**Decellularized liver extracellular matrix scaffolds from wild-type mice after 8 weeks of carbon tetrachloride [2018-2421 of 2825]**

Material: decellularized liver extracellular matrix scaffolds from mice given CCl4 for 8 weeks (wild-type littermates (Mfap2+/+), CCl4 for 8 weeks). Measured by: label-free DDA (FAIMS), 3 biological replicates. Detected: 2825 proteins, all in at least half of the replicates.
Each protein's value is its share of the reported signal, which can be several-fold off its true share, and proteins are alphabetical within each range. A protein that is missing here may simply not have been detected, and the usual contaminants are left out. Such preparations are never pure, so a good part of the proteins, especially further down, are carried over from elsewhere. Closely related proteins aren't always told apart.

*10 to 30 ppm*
gene	known_location
0610010K14Rik	
Abhd2	cell membrane and cytoplasmic vesicle
Abr	cell projection and dendritic spine
Acbd5	peroxisome
Acin1	nucleus and nucleoplasm
Adamtsl1	
Add3	cytoplasm and cytoskeleton
Aifm2	lipid droplet and cell membrane
Ak4	mitochondrion
Alas1	
Aldh18a1	mitochondrion
Apobr	cell membrane
Atxn10	cytoplasm and perinuclear region
Brd4	nucleus and chromosome
C5	secreted and target cell membrane
Cask	nucleus and cytoplasm
Cdk18	
Coch	secreted and extracellular space
Cox4i1	mitochondrion
Cpt1a	mitochondrion
Crtc2	cytoplasm and nucleus
Cyp2c23	endoplasmic reticulum and microsome membrane
Cyth4	cell membrane
Dglucy	
Dhtkd1	mitochondrion
Exoc4	midbody and midbody ring
Exoc8	cytoplasm and perinuclear region
Fabp4	cytoplasm and nucleus
Fdps	cytoplasm
Fndc3a	
Ftsj3	nucleus and nucleolus
Gmfb	
Gpc4	cell membrane and secreted
Gripap1	early endosome membrane and recycling endosome membrane
Gucy1a1	cytoplasm
Hagh	mitochondrion and cytoplasm
Hdgfl3	nucleus
Hectd1	
Hibch	mitochondrion
Hsd17b11	endoplasmic reticulum and lipid droplet
Ide	cytoplasm and cytosol
Ifi35	cytoplasm and nucleus
Ipo8	cytoplasm and nucleus
Irf3	cytoplasm and nucleus
Khdc4	nucleus and cytoplasm
Lonp2	peroxisome
Macrod1	nucleus
Mmab	mitochondrion
Mmrn1	
Mmut	mitochondrion and cytoplasm
Mup3	secreted
Naa50	cytoplasm and nucleus
Nat8f1	membrane
Ncbp2	nucleus and cytoplasm
Ndufv1	
Necap1	cytoplasmic vesicle and clathrin-coated vesicle membrane
Nemf	cytoplasm and cytosol
Nfic	
Nfx1	nucleus
Nisch	cell membrane and cytoplasm
Nubp2	nucleus and cytoplasm
Nup153	nucleus and nuclear pore complex
Optn	cytoplasm and perinuclear region
Pcdh1	
Pip4k2b	endoplasmic reticulum and cell membrane
Pmpcb	mitochondrion
Prkaa2	cytoplasm and nucleus
Prp4k	nucleus and chromosome
Psmd12	
Psmd6	
Ptpn23	nucleus and cytoplasm
Qrich1	
Rab35	cell membrane and membrane
Rab5a	cell membrane and early endosome membrane
Rabgap1l	
Rabgef1	cytoplasm and early endosome
Rae1	cytoplasm and nucleus
Raf1	cytoplasm and cell membrane
Rbm7	nucleus and nucleoplasm
Rpl36	cytoplasm and cytosol
Rragc	cytoplasm and nucleus
Rsl1d1	nucleus and nucleolus
Sart3	nucleus and nucleoplasm
Scd1	endoplasmic reticulum and microsome membrane
Scrn3	
Sdf2l1	endoplasmic reticulum
Sh3bgrl	cytoplasm and cytosol
Shank3	cytoplasm and synapse
Snrpa1	nucleus
Src	cell membrane and mitochondrion
Sugct	mitochondrion
Sult1d1	cytoplasm
Tbc1d10a	
Tecr	
Trip12	
Txlng	nucleus and cytoplasm
Ubr2	nucleus and chromosome
Urod	cytoplasm and cytosol
Usp39	nucleus
Usp5	cytoplasm and stress granule
Ylpm1	
Zc3h14	nucleus
Zfp326	

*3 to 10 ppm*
gene_name	known_location
Aak1	cell membrane and membrane
Acad10	
Acot7	
Acss3	mitochondrion
Adh4	cytoplasm
Adrm1	cytoplasm and nucleus
Agmat	mitochondrion
Ahcyl2	cytoplasm and microsome
Ahr	
Aox1	
Apoa5	secreted and early endosome
Arap1	cytoplasm and Golgi
Arhgap25	
Arhgap45	
Arhgef6	cell projection and lamellipodium
Arid1a	nucleus
Arpc2	cytoplasm and cytoskeleton
Arpc3	cytoplasm and cytoskeleton
Arrb2	
Asgr2	
Atg7	
Atl2	endoplasmic reticulum
Atp2a2	endoplasmic reticulum and sarcoplasmic reticulum membrane
Atp6v1a	cytoplasm and cytosol
Blnk	cytoplasm and cell membrane
Blvra	cytoplasm and cytosol
Brd2	nucleus and chromosome
Brix1	nucleus and nucleolus
Btk	cytoplasm and cell membrane
Bub3	
C1s1	secreted and cell surface
C4bpa	secreted
Ca5a	mitochondrion
Cad	
Capns1	cytoplasm and cell membrane
Capza1	cytoplasm and cytoskeleton
Card9	cytoplasm
Caskin2	cytoplasm
Cc2d1b	
Ccar1	cytoplasm and perinuclear region
Ccar2	nucleus and cytoplasm
Ccdc50	
Cd55	cell membrane
Cdk5	nucleus and cytoplasm
Cggbp1	nucleus
Cgnl1	cell junction and tight junction
Chka	cytoplasm and cytosol
Cndp2	cytoplasm
Col5a3	
Col6a6	
Cope	cytoplasm and Golgi
Cpox	mitochondrion
Cr1l	
Cse1l	cytoplasm and nucleus
Csnk2b	nucleus
Cstf1	nucleus
Cstf2t	nucleus
Ctnna2	
Cycs	mitochondrion
Cygb	cytoplasm and nucleus
Cyp4v2	endoplasmic reticulum
Czib	
Dbr1	nucleus
Ddx47	
Dennd5b	membrane
Dgkz	
Dhcr7	
Dhx16	
Dhx30	
Dhx38	
Dnajc7	
Dusp1	nucleus
Echdc1	cytoplasm and cytosol
Eea1	cytoplasm and early endosome membrane
Efr3a	
Eif1	cytoplasm
Elane	
Erbin	
Ercc4	
Etv6	nucleus
Exoc7	cytoplasm and cytosol
F11r	cell junction and tight junction
F12	secreted
Fam91a1	Golgi and cytoplasmic vesicle
Farsa	
Fbxo30	
Fcho2	membrane and clathrin-coated pit
Fech	
Flad1	cytoplasm
Frmd8	cytoplasm and cytosol
Galk2	
Gatad2a	
Gatad2b	nucleus and chromosome
Gbf1	Golgi and endoplasmic reticulum
Gca	cytoplasm and cytoplasmic granule membrane
Gcc1	cytoplasm and Golgi
Gfpt1	
Gldc	mitochondrion
Glo1	
Glrx3	cytoplasm and cytosol
Gls	
Grk2	
Grn	secreted and lysosome
Grsf1	
Gucy1b1	cytoplasm
H6pd	endoplasmic reticulum
Hdac2	
Helb	nucleus and cytoplasm
Hexim1	nucleus and cytoplasm
Hsd17b12	endoplasmic reticulum
Hspa12b	
Hspa4l	cytoplasm and nucleus
Htatsf1	nucleus and chromosome
Htra2	
Igsf10	secreted
Iigp1	cytoplasm and nucleus
Ik	nucleus and nucleoplasm
Ikbkg	
Ilkap	cytoplasm
Inf2	cytoplasm and perinuclear region
Irf2bpl	nucleus
Irgm2	cytoplasmic vesicle membrane and Golgi
Itm2b	Golgi and cell membrane
Kars	
Kif1c	
Lama4	secreted and extracellular space
Lamp2	lysosome and endosome membrane
Lipc	
Lmnb1	nucleus
Lpin2	nucleus and cytoplasm
Lrba	
Ltbp2	
Lyplal1	
Lztfl1	
Magi1	
Man1a1	Golgi
Map2k1	cytoplasm and cytoskeleton
Map2k7	nucleus and cytoplasm
Map7	
Mapk9	cytoplasm and nucleus
Med15	
Mipep	
Mmp9	secreted and extracellular space
Mon2	early endosome membrane
Mpo	lysosome
Mrtfb	
Msto1	mitochondrion and cytoplasm
Mtpn	
Mup6	secreted
Mycbp	
Myg1	
Nans	cytoplasm
Nbas	
Nceh1	cell membrane and microsome
Nck2	cytoplasm and endoplasmic reticulum
Ncor1	
Ndufa13	mitochondrion and nucleus
Ndufb7	mitochondrion
Nedd4l	
Ngly1	cytoplasm
Nhsl3	
Nras	cell membrane and Golgi
Nsdhl	endoplasmic reticulum and lipid droplet
Ntpcr	
Nudt12	cytoplasm and peroxisome
Nup155	nucleus and nuclear pore complex
Nup205	
Os9	endoplasmic reticulum
Otud4	cytoplasm and nucleus
Otud6b	
Pafah1b1	cytoplasm and cytoskeleton
Pafah2	cytoplasm and membrane
Pak1ip1	nucleus and nucleolus
Parp1	
Pdia4	
Pdk4	mitochondrion
Pdlim4	cytoplasm and cytoskeleton
Pfkm	cytoplasm and cell projection
Phc2	nucleus
Pi4k2a	Golgi and membrane raft
Pip4k2a	cell membrane and nucleus
Pkn1	cytoplasm and nucleus
Plekha2	cytoplasm and cell membrane
Plpbp	
Polr1f	nucleus and nucleolus
Ppfia1	
Ppif	mitochondrion
Ppp1r12c	cytoplasm and cytoskeleton
Ppp1r7	nucleus
Ppp2cb	cytoplasm and nucleus
Ppp2r2a	
Ppp2r5d	
Ppp3ca	cytoplasm and cell membrane
Prep	cytoplasm
Prkca	
Prkcd	cytoplasm and perinuclear region
Prkra	cytoplasm and perinuclear region
Proc	secreted and Golgi
Prorp	mitochondrion
Prpf38b	nucleus
Psma3	cytoplasm and nucleus
Psmb5	cytoplasm and nucleus
Psmd14	
Psmd5	
Psmg2	nucleus
Pum3	
Rabggta	
Rad23a	
Ralb	cell membrane and midbody
Rap1a	cell membrane and cell junction
Raph1	
Rbm28	nucleus and nucleolus
Rbm42	nucleus and cytoplasm
Rbpms2	
Rcn3	
Rdh11	
Rdx	cell membrane and cytoplasm
Reps1	
Rheb	endomembrane system and lysosome
Ripk3	
Rmc1	lysosome and late endosome membrane
Rmdn2	membrane and cytoplasm
Rnf2	nucleus and cytoplasm
Rpn1	endoplasmic reticulum
Rpn2	endoplasmic reticulum
Rps6kb1	cytoplasm and synapse
Rtkn	
Ruvbl1	nucleus and nucleoplasm
S100a13	cytoplasm and secreted
Sart1	nucleus
Selenbp2	
Selenoo	mitochondrion
Serpinf1	
Sh3bp1	
Sh3d19	
Sh3glb2	
Sirt3	mitochondrion and cytoplasm
Slc22a1	basolateral cell membrane and apical cell membrane
Slc29a1	basolateral cell membrane and apical cell membrane
Slc37a4	
Slc4a4	
Smad4	cytoplasm and nucleus
Smarca2	nucleus
Snrnp70	nucleus and nucleoplasm
Snrpd2	cytoplasm and cytosol
Snx4	early endosome and early endosome membrane
Sparcl1	secreted and extracellular space
Spast	
Srrm2	nucleus
Stk25	cytoplasm and Golgi
Stk38	nucleus and cytoplasm
Sts	microsome membrane and endoplasmic reticulum
Stub1	cytoplasm and nucleus
Sult1e1	
Suox	mitochondrion
Supt4h1a	nucleus
Svil	
Tab1	cytoplasm and cytosol
Taco1	mitochondrion
Taf4	
Tbc1d8b	cytoplasm and cytosol
Tbcb	cytoplasm and cytoskeleton
Them4	cell membrane and cell projection
Tinag	
Tle5	nucleus
Tnfaip3	cytoplasm and nucleus
Top2b	nucleus and nucleolus
Tpt1	cytoplasm
Tra2b	
Trim2	cytoplasm
Trim30d	
Trmt10c	mitochondrion
Tubb3	cytoplasm and cytoskeleton
Tut4	nucleus and cytoplasm
Ubfd1	
Ubp1	nucleus
Ubqln4	nucleus and cytoplasm
Ubr4	cytoplasm and cytoskeleton
Uchl5	cytoplasm and nucleus
Ugt2b1	
Unc45a	
Uqcrc2	mitochondrion
Usp15	cytoplasm and nucleus
Usp19	
Usp8	
Vat1	cytoplasm and mitochondrion
Vps25	cytoplasm and endosome membrane
Vps33b	late endosome membrane and lysosome
Wasf2	cytoplasm and cytoskeleton
Washc1	early endosome membrane and recycling endosome membrane
Washc2	early endosome membrane and cell membrane
Wwp1	cytoplasm and cell membrane
Xpo7	
Xpot	
Ywhaq	cytoplasm
Zbtb8os	
Zc3h11a	nucleus
Zc3h7b	
Zmat2	nucleus
Zmiz1	nucleus and nucleoplasm
Znf512	nucleus